**LOC100281181 (Flavonoid 3-monooxygenase) in Zea mays**

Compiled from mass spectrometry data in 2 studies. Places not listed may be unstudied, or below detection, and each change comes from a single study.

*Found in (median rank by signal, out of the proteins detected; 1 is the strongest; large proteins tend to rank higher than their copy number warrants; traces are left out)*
• root; #830 of 2200 (1 study)

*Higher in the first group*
• drought (40% field capacity) vs ambient moisture (80% field capacity), both with autoclaved inoculum [roots of greenhouse-grown maize plants inoculated with Andropogon virginicus soil rhizobiota]: 1.9x (n=3)
• live vs autoclaved Andropogon inoculum, both under ambient moisture [roots of greenhouse-grown maize plants inoculated with Andropogon virginicus soil rhizobiota]: 3.7x (n=3)